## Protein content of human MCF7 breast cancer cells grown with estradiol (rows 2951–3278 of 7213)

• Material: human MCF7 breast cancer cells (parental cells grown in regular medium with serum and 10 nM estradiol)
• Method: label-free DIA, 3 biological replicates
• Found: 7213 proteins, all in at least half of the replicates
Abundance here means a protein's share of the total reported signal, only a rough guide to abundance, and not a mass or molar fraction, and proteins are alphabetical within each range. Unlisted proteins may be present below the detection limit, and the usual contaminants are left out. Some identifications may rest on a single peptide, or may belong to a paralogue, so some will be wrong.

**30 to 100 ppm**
• A0A1W2PRB8, DUF1907 domain-containing protein
• AATF [Q9NY61]
• ABR [Q12979]
• ABRAXAS2 [Q15018]
• ACOT1 [Q86TX2]
• ACP2 [P11117]
• ACSS3 [Q9H6R3]
• ACTR10 [Q9NZ32]
• ACY1 [Q03154]
• ADAM10 [O14672]
• ADAM15 [Q13444]
• AFDN [J3KN01]
• AFF4 [Q9UHB7]
• AGA [P20933]
• AGFG1 [P52594]
• AGO2 [Q9UKV8]
• AKT1 [P31749]
• AMOTL2 [Q9Y2J4]
• ANAPC1 [Q9H1A4]
• ANK3 [Q12955]
• ARAP1 [Q96P48]
• ARHGEF2 [Q92974]
• ARID1A [O14497]
• ARIH1 [Q9Y4X5]
• ARMC1 [Q9NVT9]
• ASAH1 [Q13510]
• ATAD2 [Q6PL18]
• ATP6AP2 [O75787]
• ATPAF1 [Q5TC12]
• ATXN3 [P54252]
• B4GALT1 [P15291]
• BACC1 [Q8IXM2]
• BANF1 [O75531]
• BCKDHA [P12694]
• BIRC6 [Q9NR09]
• BOLA3 [Q53S33]
• BPHL [Q86WA6]
• BRD8 [B5MCW3]
• BROX [Q5VW32]
• BTAF1 [O14981]
• C15orf40 [Q8WUR7]
• C1QBP [Q07021]
• CA8 [P35219]
• CAB39 [Q9Y376]
• CAMSAP3 [Q9P1Y5]
• CAPN2 [P17655]
• CCDC25 [Q86WR0]
• CCDC50 [Q8IVM0]
• CCDC59 [Q9P031]
• CD276 [Q5ZPR3]
• CDC27 [P30260]
• CDC42BPB [Q9Y5S2]
• CENPF [P49454]
• CERT1 [Q9Y5P4]
• CFAP298 [P57076]
• CFAP45 [Q9UL16]
• CFL2 [Q9Y281]
• CHRAC1 [Q9NRG0]
• CIAO2A [Q9H5X1]
• CIP2A [Q8TCG1]
• CLIP1 [P30622]
• CMAS [Q8NFW8]
• CNNM4 [Q6P4Q7]
• COG2 [Q14746]
• COG4 [Q9H9E3]
• COG6 [Q9Y2V7]
• COX16 [Q9P0S2]
• CPT2 [P23786]
• CREBBP [Q92793]
• CTCF [P49711]
• CUL4A [Q13619]
• CYB5R4 [Q7L1T6]
• DAGLB [Q8NCG7]
• DAPK1 [P53355]
• DBT [P11182]
• DCAF1 [Q9Y4B6]
• DCAF13 [Q9NV06]
• DCTD [P32321]
• DDI2 [Q5TDH0]
• DDX49 [Q9Y6V7]
• DDX51 [Q8N8A6]
• DDX52 [Q9Y2R4]
• DENND10 [Q8TCE6]
• DHODH [Q02127]
• DHPS [P49366]
• DHRS7 [Q9Y394]
• DHRS7B [Q6IAN0]
• DLG5 [Q8TDM6]
• DMXL2 [Q8TDJ6]
• DNAJC11 [Q9NVH1]
• DPH1 [Q9BZG8]
• DUSP3 [P51452]
• ECHDC1 [Q9NTX5]
• EEF1AKMT4 [P0DPD7]
• EFL1 [Q7Z2Z2]
• EIF4E2 [O60573]
• ELAPOR1 [Q6UXG2]
• EPB41L5 [Q9HCM4]
• EPM2A [B3EWF7]
• EPS8 [Q12929]
• ERH [P84090]
• ESPN [B1AK53]
• EXOC4 [Q96A65]
• FAM241B [Q96D05]
• FAM83B [Q5T0W9]
• FANCI [Q9NVI1]
• FBXO7 [Q9Y3I1]
• FERMT2 [Q96AC1]
• FHL3 [Q13643]
• FKBP8 [Q14318]
• FN3KRP [Q9HA64]
• FNBP1 [Q96RU3]
• FNTA [P49354]
• FTO [Q9C0B1]
• FXYD3 [Q14802]
• FYTTD1 [Q96QD9]
• GALK2 [Q01415]
• GALM [Q96C23]
• GALNT6 [Q8NCL4]
• GATD1 [Q8NB37]
• GBE1 [Q04446]
• GEMIN2 [A0A3B3IU42]
• GFER [P55789]
• GGPS1 [O95749]
• GLYR1 [Q49A26]
• GNB5 [O14775]
• GNPDA2 [Q8TDQ7]
• GOLGA3 [Q08378]
• GOLPH3 [Q9H4A6]
• GOLT1B [Q9Y3E0]
• GOPC [Q9HD26]
• GORASP2 [Q9H8Y8]
• GPATCH4 [Q5T3I0]
• GPR89A/GPR89B [B7ZAQ6]
• GRHL2 [Q6ISB3]
• GTPBP1 [O00178]
• GUK1 [B1ANH0]
• HIKESHI [Q53FT3]
• HK2 [P52789]
• IFI30 [P13284]
• IFT27 [Q9BW83]
• IKBKG [Q9Y6K9]
• IMP3 [Q9NV31]
• INPP5B [P32019]
• INTS1 [Q8N201]
• INTS4 [Q96HW7]
• IVNS1ABP [Q9Y6Y0]
• KCTD12 [Q96CX2]
• KDM5A [F5GZ99]
• KIF1B [O60333]
• KIF22 [Q14807]
• KLC2 [Q9H0B6]
• KLHDC4 [Q8TBB5]
• LCLAT1 [Q6UWP7]
• LHFPL4 [Q7Z7J7]
• LNPK [Q9C0E8]
• LRSAM1 [Q6UWE0]
• LTV1 [Q96GA3]
• MAD1L1 [Q9Y6D9]
• MAK16 [Q9BXY0]
• MAP7D1 [Q3KQU3]
• MAPKAPK2 [P49137]
• MDC1 [Q14676]
• MDN1 [Q9NU22]
• MEAF6 [Q9HAF1]
• METTL26 [Q96S19]
• METTL2A [Q96IZ6]
• MFGE8 [Q08431]
• MIPEP [Q99797]
• MPRIP [Q6WCQ1]
• MRPL27 [Q9P0M9]
• MRPL33 [O75394]
• MRPL35 [Q9NZE8]
• MRPS30 [Q9NP92]
• MSMO1 [Q15800]
• MSTO1 [Q9BUK6]
• MT-ND3 [P03897]
• MTFP1 [Q9UDX5]
• MYADM [Q96S97]
• MYD88 [Q99836]
• MYO1D [O94832]
• MYO5A [Q9Y4I1]
• MYO6 [A0A0A0MRM8]
• NAA30 [Q147X3]
• NADSYN1 [Q6IA69]
• NAE1 [Q13564]
• NAGLU [P54802]
• NCBP2 [P52298]
• NCK1 [P16333]
• NDUFA11 [Q86Y39]
• NIPSNAP2 [O75323]
• NKX2-8/NKX2-2 [O15522]
• NLE1 [Q9NVX2]
• NME2P1 [O60361]
• NOB1 [Q9ULX3]
• NOP10 [Q9NPE3]
• NRF1 [Q16656]
• NUP35 [Q8NFH5]
• NUP43 [Q8NFH3]
• OPTC [Q9UBM4]
• ORC2 [Q13416]
• ORC5 [O43913]
• OSBPL2 [Q9H1P3]
• OTUD6B [Q8N6M0]
• PAK1IP1 [Q9NWT1]
• PARN [O95453]
• PBRM1 [Q86U86]
• PDCD2 [Q16342]
• PDE6D [O43924]
• PDHX [O00330]
• PDXP [Q96GD0]
• PDZD11 [Q5EBL8]
• PELO [Q9BRX2]
• PEX11B [O96011]
• PFDN5 [Q99471]
• PGM1 [P36871]
• PHF23 [Q9BUL5]
• PIGT [Q969N2]
• PIP4P1 [Q86T03]
• PLCB3 [Q01970]
• PLK1 [P53350]
• POF1B [Q8WVV4]
• POLD3 [Q15054]
• POLR1A [O95602]
• POLR1D [P0DPB5]
• POLR2G [P62487]
• POLR2K [P53803]
• PPFIA1 [Q13136]
• PPIL4 [Q8WUA2]
• PPM1D [O15297]
• PPP4R1 [Q8TF05]
• PRCC [Q92733]
• PRPF38A [Q8NAV1]
• PRPS1 [P60891]
• PRPSAP1 [Q14558]
• PSAP [P07602]
• PTBP3 [O95758]
• PTDSS1 [P48651]
• PTGR2 [Q8N8N7]
• PTK2 [Q05397]
• QDPR [P09417]
• QTRT2 [Q9H974]
• RAB9A [P51151]
• RABGGTB [P53611]
• RAD23B [P54727]
• RAMAC [Q9BTL3]
• RAP1A [P62834]
• RB1 [P06400]
• RBBP9 [O75884]
• RBM12B [Q8IXT5]
• RBM6 [P78332]
• RDH14 [Q9HBH5]
• REEP6 [Q96HR9]
• RELCH [Q9P260]
• RER1 [O15258]
• RFC1 [P35251]
• RFX7 [Q2KHR2]
• RGS10 [O43665]
• RNASEH2B [Q5TBB1]
• RNGTT [O60942]
• RPL26L1 [Q9UNX3]
• RPP38 [P78345]
• RPS19BP1 [Q86WX3]
• RRAGA [Q7L523]
• SAMD1 [Q6SPF0]
• SBNO1 [A3KN83]
• SDSL [Q96GA7]
• SELENOT [P62341]
• SENP3 [Q9H4L4]
• SERPINB1 [P30740]
• SERPINB8 [P50452]
• SFN [P31947]
• SIGIRR [Q6IA17]
• SLC1A4 [P43007]
• SMARCC1 [Q92922]
• SMARCD2 [Q92925]
• SMG8 [Q8ND04]
• SNTB2 [Q13425]
• SNX24 [Q9Y343]
• SPATA20 [Q8TB22]
• SRPK1 [Q96SB4]
• SRXN1 [Q9BYN0]
• STAM [Q92783]
• STAT6 [P42226]
• STK3 [Q13188]
• STX5 [Q13190]
• SYTL2 [A0A0U1RR07]
• TAF1C [Q15572]
• TBC1D4 [O60343]
• TELO2 [Q9Y4R8]
• TEX10 [Q9NXF1]
• TEX2 [Q8IWB9]
• TFIP11 [Q9UBB9]
• THNSL1 [Q8IYQ7]
• THOC5 [Q13769]
• TIMM17B [O60830]
• TIMM29 [Q9BSF4]
• TJP1 [G5E9E7]
• TJP3 [O95049]
• TMEM11 [P17152]
• TMEM126A [Q9H061]
• TMEM160 [Q9NX00]
• TMEM70 [Q9BUB7]
• TMEM97 [Q5BJF2]
• TOM1 [O60784]
• TRIP12 [Q14669]
• TRMT61A [Q96FX7]
• TTC1 [Q99614]
• TTC21A [Q8NDW8]
• UCK1 [Q9HA47]
• UNG [P13051]
• VANGL1 [Q8TAA9]
• VPS16 [Q9H269]
• VPS18 [Q9P253]
• VPS33B [Q9H267]
• WASHC2A [Q641Q2]
• WTAP [Q15007]
• YTHDF1 [Q9BYJ9]
• ZCCHC8 [Q6NZY4]
• ZFAND6 [Q6FIF0]
• ZFPL1 [O95159]
• ZFYVE19 [Q96K21]
• ZHX2 [Q9Y6X8]
• ZMYM2 [Q9UBW7]
• ZNF217 [O75362]
• ZNF622 [Q969S3]
• ZNRF1 [Q8ND25]
• ZWINT [O95229]